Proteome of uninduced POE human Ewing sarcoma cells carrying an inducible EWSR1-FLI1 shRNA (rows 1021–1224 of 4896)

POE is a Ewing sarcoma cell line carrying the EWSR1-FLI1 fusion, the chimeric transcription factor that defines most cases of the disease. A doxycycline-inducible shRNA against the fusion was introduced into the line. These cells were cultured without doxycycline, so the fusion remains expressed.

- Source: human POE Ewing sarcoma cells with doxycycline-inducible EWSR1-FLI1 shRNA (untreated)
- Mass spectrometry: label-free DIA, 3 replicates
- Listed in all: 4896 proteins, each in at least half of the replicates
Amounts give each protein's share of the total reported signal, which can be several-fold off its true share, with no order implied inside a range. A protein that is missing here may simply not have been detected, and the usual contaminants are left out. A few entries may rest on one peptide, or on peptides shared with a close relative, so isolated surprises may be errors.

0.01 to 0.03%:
- ABCF2 (ATP-binding cassette sub-family F member 2)
- ACAT1 (Acetyl-CoA acetyltransferase, mitochondrial)
- ACBD3 (Golgi resident protein GCP60)
- ADSL (Adenylosuccinate lyase)
- ADSS2 (Adenylosuccinate synthetase isozyme 2)
- ANAPC1 (Anaphase-promoting complex subunit 1)
- ANXA11 (Annexin A11)
- AP3D1 (AP-3 complex subunit delta-1)
- APOE (Apolipoprotein E)
- ASAP2 (Arf-GAP with SH3 domain, ANK repeat and PH domain-containing protein 2)
- ASCC3 (Activating signal cointegrator 1 complex subunit 3)
- ATP13A1 (Endoplasmic reticulum transmembrane helix translocase)
- ATP6V1B2 (V-type proton ATPase subunit B, brain isoform)
- ATP6V1C1 (V-type proton ATPase subunit C 1)
- BCAS3 (BCAS3 microtubule associated cell migration factor)
- CAPN2 (Calpain-2 catalytic subunit)
- CAT (Catalase)
- CBX3 (Chromobox protein homolog 3)
- CCAR1 (Cell division cycle and apoptosis regulator protein 1)
- CCDC93 (Coiled-coil domain-containing protein 93)
- CDK2 (Cyclin-dependent kinase 2)
- CDV3 (Protein CDV3 homolog)
- CHD3 (Chromodomain-helicase-DNA-binding protein 3)
- CHLSN (Protein cholesin)
- CHMP5 (Charged multivesicular body protein 5)
- CLPX (ATP-dependent clpX-like chaperone, mitochondrial)
- CNN3 (Calponin-3)
- CNOT1 (CCR4-NOT transcription complex subunit 1)
- COPS2 (COP9 signalosome complex subunit 2)
- COPS4 (COP9 signalosome complex subunit 4)
- COPZ1 (Coatomer subunit zeta-1)
- CPSF1 (Cleavage and polyadenylation specificity factor subunit 1)
- CPSF7 (Cleavage and polyadenylation specificity factor subunit 7)
- CRIP2 (Cysteine-rich protein 2)
- CSK (Tyrosine-protein kinase CSK)
- CTSB (Cathepsin B)
- CUL3 (Cullin-3)
- CYC1 (Cytochrome c1, heme protein, mitochondrial)
- DAD1 (Dolichyl-diphosphooligosaccharide--protein glycosyltransferase subunit DAD1)
- DAZAP1 (DAZ-associated protein 1)
- DCPS (m7GpppX diphosphatase)
- DENND4A (C-myc promoter-binding protein)
- DHCR24 (Delta(24)-sterol reductase)
- DHX16 (Pre-mRNA-splicing factor ATP-dependent RNA helicase DHX16)
- DHX30 (ATP-dependent RNA helicase DHX30)
- DKC1 (H/ACA ribonucleoprotein complex subunit DKC1)
- DLAT (Dihydrolipoyllysine-residue acetyltransferase component of pyruvate dehydrogenase complex, mitochondrial)
- DNAJB4 (DnaJ homolog subfamily B member 4)
- DNMT1 (DNA (cytosine-5)-methyltransferase 1)
- DOHH (Deoxyhypusine hydroxylase)
- DPYSL3 (Dihydropyrimidinase-related protein 3)
- DSTN (Destrin)
- EHMT2 (Histone-lysine N-methyltransferase EHMT2)
- EIF2B1 (Translation initiation factor eIF2B subunit alpha)
- EIF4A2 (Eukaryotic initiation factor 4A-II)
- EIF4E (Eukaryotic translation initiation factor 4E)
- EMD (Emerin)
- ENTPD3 (Ectonucleoside triphosphate diphosphohydrolase 3)
- EPB41L3 (Band 4.1-like protein 3)
- ETFA (Electron transfer flavoprotein subunit alpha, mitochondrial)
- FADS2 (Acyl-CoA 6-desaturase)
- FAM167B (Protein FAM167B)
- FANCD2 (Fanconi anemia group D2 protein)
- FKBP3 (Peptidyl-prolyl cis-trans isomerase FKBP3)
- FLII (Protein flightless-1 homolog)
- GNL1 (Guanine nucleotide-binding protein-like 1)
- GOLGB1 (Golgin subfamily B member 1)
- GOLIM4 (Golgi integral membrane protein 4)
- GRSF1 (G-rich sequence factor 1)
- GTPBP1 (GTP-binding protein 1)
- H3C15 (Histone H3.2)
- HM13 (Signal peptide peptidase)
- HOXC10 (Homeobox protein Hox-C10)
- HSPE1 (10 kDa heat shock protein, mitochondrial)
- ILVBL (2-hydroxyacyl-CoA lyase 2)
- IMPDH2 (Inosine-5'-monophosphate dehydrogenase 2)
- KALRN (Kalirin)
- KANK2 (KN motif and ankyrin repeat domain-containing protein 2)
- KANK3 (KN motif and ankyrin repeat domain-containing protein 3)
- KDM1A (Lysine-specific histone demethylase 1A)
- KPNA4 (Importin subunit alpha-3)
- KPNA6 (Importin subunit alpha-7)
- LAMB1 (Laminin subunit beta-1)
- LRBA (Lipopolysaccharide-responsive and beige-like anchor protein)
- M6PR (Cation-dependent mannose-6-phosphate receptor)
- MAPK1 (Mitogen-activated protein kinase 1)
- MCMBP (Mini-chromosome maintenance complex-binding protein)
- MDC1 (Mediator of DNA damage checkpoint protein 1)
- ME1 (NADP-dependent malic enzyme)
- ME2 (NAD-dependent malic enzyme, mitochondrial)
- MED23 (Mediator of RNA polymerase II transcription subunit 23)
- MLEC (Malectin)
- MOGS (Mannosyl-oligosaccharide glucosidase)
- MPST (3-mercaptopyruvate sulfurtransferase)
- MRTO4 (mRNA turnover protein 4 homolog)
- MTCH2 (Mitochondrial carrier homolog 2)
- MYLK (Myosin light chain kinase, smooth muscle)
- MYOM2 (Myomesin-2)
- NCAPG (Condensin complex subunit 3)
- NCLN (BOS complex subunit NCLN)
- NDUFS3 (NADH dehydrogenase [ubiquinone] iron-sulfur protein 3, mitochondrial)
- NDUFV1 (NADH dehydrogenase [ubiquinone] flavoprotein 1, mitochondrial)
- NIT2 (Omega-amidase NIT2)
- NLN (Neurolysin, mitochondrial)
- NT5C (5'(3')-deoxyribonucleotidase, cytosolic type)
- NUB1 (NEDD8 ultimate buster 1)
- NUDCD1 (NudC domain-containing protein 1)
- NUDT4 (Diphosphoinositol polyphosphate phosphohydrolase 2)
- NUP107 (Nuclear pore complex protein Nup107)
- NUP205 (Nuclear pore complex protein Nup205)
- NUP50 (Nuclear pore complex protein Nup50)
- NVL (Nuclear valosin-containing protein-like)
- OBSL1 (Obscurin-like protein 1)
- OGDH (2-oxoglutarate dehydrogenase complex component E1)
- OSBP (Oxysterol-binding protein 1)
- OTUD4 (OTU domain-containing protein 4)
- PABPC4 (Polyadenylate-binding protein 4)
- PAFAH1B3 (Platelet-activating factor acetylhydrolase IB subunit alpha1)
- PAIP1 (Polyadenylate-binding protein-interacting protein 1)
- PARD3 (Partitioning defective 3 homolog)
- PCMT1 (Protein-L-isoaspartate(D-aspartate) O-methyltransferase)
- PDAP1 (28 kDa heat- and acid-stable phosphoprotein)
- PDS5A (Sister chromatid cohesion protein PDS5 homolog A)
- PES1 (Pescadillo homolog)
- PFN2 (Profilin-2)
- PGM3 (Phosphoacetylglucosamine mutase)
- PKN2 (Serine/threonine-protein kinase N2)
- PKP4 (Plakophilin-4)
- PLIN3 (Perilipin-3)
- PLOD3 (Multifunctional procollagen lysine hydroxylase and glycosyltransferase LH3)
- PLXND1 (Plexin-D1)
- PMPCA (Mitochondrial-processing peptidase subunit alpha)
- POLR2A (DNA-directed RNA polymerase II subunit RPB1)
- POP1 (Ribonucleases P/MRP protein subunit POP1)
- POR (NADPH--cytochrome P450 reductase)
- PPAT (Amidophosphoribosyltransferase)
- PPIL1 (Peptidyl-prolyl cis-trans isomerase-like 1)
- PPM1B (Protein phosphatase 1B)
- PPP1R12A (Protein phosphatase 1 regulatory subunit 12A)
- PPP1R8 (Nuclear inhibitor of protein phosphatase 1)
- PPP2R2A (Serine/threonine-protein phosphatase 2A 55 kDa regulatory subunit B alpha isoform)
- PPP5C (Serine/threonine-protein phosphatase 5)
- PPT1 (Palmitoyl-protein thioesterase 1)
- PRRC2A (Protein PRRC2A)
- PSMD14 (26S proteasome non-ATPase regulatory subunit 14)
- PSMD4 (26S proteasome non-ATPase regulatory subunit 4)
- PSMD6 (26S proteasome non-ATPase regulatory subunit 6)
- PSMD7 (26S proteasome non-ATPase regulatory subunit 7)
- PTGES2 (Prostaglandin E synthase 2)
- PYGB (Glycogen phosphorylase, brain form)
- RAB2A (Ras-related protein Rab-2A)
- RABL6 (Rab-like protein 6)
- RAD23A (UV excision repair protein RAD23 homolog A)
- RAD23B (UV excision repair protein RAD23 homolog B)
- RBM25 (RNA-binding protein 25)
- RBM3 (RNA-binding protein 3)
- RCN1 (Reticulocalbin-1)
- RCN2 (Reticulocalbin-2)
- RCOR1 (REST corepressor 1)
- RFC1 (Replication factor C subunit 1)
- RIC8A (Chaperone Ric-8A)
- RTRAF (RNA transcription, translation and transport factor protein)
- SAMM50 (Sorting and assembly machinery component 50 homolog)
- SART1 (U4/U6.U5 tri-snRNP-associated protein 1)
- SEC16A (Protein transport protein Sec16A)
- SEC24D (Protein transport protein Sec24D)
- SEC61B (Protein transport protein Sec61 subunit beta)
- SEC61G (Protein transport protein Sec61 subunit gamma)
- SEC63 (Translocation protein SEC63 homolog)
- SEPHS1 (Selenide, water dikinase 1)
- SFXN1 (Sideroflexin-1)
- SGTA (Small glutamine-rich tetratricopeptide repeat-containing protein alpha)
- SKIC2 (Superkiller complex protein 2)
- SLC25A5 (ADP/ATP translocase 2)
- SLC26A6 (Solute carrier family 26 member 6)
- SMAP (Small acidic protein)
- SMARCA4 (SWI/SNF-related matrix-associated actin-dependent regulator of chromatin subfamily A member 4)
- SMARCA5 (SWI/SNF-related matrix-associated actin-dependent regulator of chromatin subfamily A member 5)
- SRM (Spermidine synthase)
- SRPRA (Signal recognition particle receptor subunit alpha)
- SRSF6 (Serine/arginine-rich splicing factor 6)
- SRSF9 (Serine/arginine-rich splicing factor 9)
- TBC1D15 (TBC1 domain family member 15)
- TBRG4 (FAST kinase domain-containing protein 4)
- TCF25 (Ribosome quality control complex subunit TCF25)
- THOC2 (THO complex subunit 2)
- TM9SF3 (Transmembrane 9 superfamily member 3)
- TMED10 (Transmembrane emp24 domain-containing protein 10)
- TNPO3 (Transportin-3)
- TOPBP1 (DNA topoisomerase 2-binding protein 1)
- TRMT10C (tRNA methyltransferase 10 homolog C)
- TXN (Thioredoxin)
- TXNDC5 (Thioredoxin domain-containing protein 5)
- UBE3A (Ubiquitin-protein ligase E3A)
- UBFD1 (Ubiquitin domain-containing protein UBFD1)
- USP39 (Ubiquitin carboxyl-terminal hydrolase 39)
- VILL (Villin-like protein)
- WAPL (Wings apart-like protein homolog)
- WARS1 (Tryptophan--tRNA ligase, cytoplasmic)
- WBP11 (WW domain-binding protein 11)
- WTAP (Pre-mRNA-splicing regulator WTAP)
- XPO7 (Exportin-7)
- ZNF326 (DBIRD complex subunit ZNF326)
- ZW10 (Centromere/kinetochore protein zw10 homolog)